Title: Rattus norvegicus Gabbr1 – Gamma-aminobutyric acid type B receptor subunit 1

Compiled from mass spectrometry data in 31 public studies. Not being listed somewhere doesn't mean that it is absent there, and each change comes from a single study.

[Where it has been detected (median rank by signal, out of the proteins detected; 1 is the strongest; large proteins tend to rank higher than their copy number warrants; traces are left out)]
medial amygdala	#790 of 4500 (1 study)
lateral septum	#830 of 3800 (1 study)
frontal cortex	#1100 of 5800 (2 studies, 720 to 1400)
nucleus accumbens	#1200 of 5900 (2 studies, 1100 to 1300)
cerebellum molecular layer	#1400 of 5100 (1 study)
hippocampus	#1400 of 4600 (8 studies, middle half 1000 to 1900)
medial prefrontal cortex	#1400 of 4500 (1 study)
brain	#1200 of 3300 (7 studies, 930 to 2700)
spinal cord	#1700 of 6200 (3 studies, 1700 to 4600)
cerebellar white matter	#1800 of 4900 (1 study)
cortical neurons	#1700 of 4700 (1 study)
neocortex	#1600 of 3300 (1 study)
cerebral cortex	#2100 of 3900 (1 study)

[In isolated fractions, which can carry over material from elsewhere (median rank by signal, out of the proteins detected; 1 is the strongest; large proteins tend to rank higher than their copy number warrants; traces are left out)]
cortical neurons, cell surface	#100 of 830 (1 study)
frontal cortex, synaptosomes	#480 of 6700 (1 study)
cultured neurons, membranes	#530 of 2300 (1 study)
hippocampus, synaptoneurosomes	#840 of 3800 (1 study)

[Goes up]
3 days of differentiation vs undifferentiated myoblasts, in membrane-enriched fraction of rat L6 myoblast cell line differentiated into myotubes: 1.7× (n=3)
7-day myotubes vs undifferentiated myoblasts, in membrane-enriched fraction of rat L6 myoblast cell line differentiated into myotubes: 1.5× (n=3)

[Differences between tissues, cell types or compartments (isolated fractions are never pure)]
synaptic vesicle fraction vs synaptosome fraction, in Rattus norvegicus brain: 7× lower (n=3)
liver vs brain, in Rattus norvegicus: quantified only in brain (n=8, technical repeats)